Anopheles gambiae COII Cytochrome c oxidase subunit 2

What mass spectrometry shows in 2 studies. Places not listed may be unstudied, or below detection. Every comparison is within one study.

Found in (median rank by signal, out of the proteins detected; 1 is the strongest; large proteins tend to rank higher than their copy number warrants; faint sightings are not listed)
  salivary gland (Anopheles gambiae with Plasmodium berghei)  #37 of 3000 (1 study)
  salivary gland  #44 of 2600 (1 study)
  Ag55 cells (Anopheles gambiae with Autographa californica multiple nucleopolyhedrovirus)  #210 of 1300 (1 study)